Title: Saccharomyces cerevisiae AI2, Putative COX1/OXI3 intron 2 protein

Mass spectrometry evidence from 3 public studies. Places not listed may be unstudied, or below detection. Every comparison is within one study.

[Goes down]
• Saccharomyces cerevisiae chemostat cultures at dilution rate 0.2 per hour; nitrogen limitation (C/N 30) vs carbon limitation: 1.4-fold (n=2)
• Saccharomyces cerevisiae chemostat cultures at dilution rate 0.2 per hour; nitrogen limitation (C/N 50) vs carbon limitation: 1.6-fold (n=2)
• mitochondria isolated from Saccharomyces cerevisiae YPH499 cells; 37 °C vs 23 °C in wild type: 2.1-fold (n=4)

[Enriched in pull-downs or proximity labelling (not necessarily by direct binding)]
• anti-FLAG pull-downs from lysed mitochondria of Saccharomyces cerevisiae; Phb2-FLAG pull-down vs untagged wild-type control, LDS elution: 3.1-fold (n=3)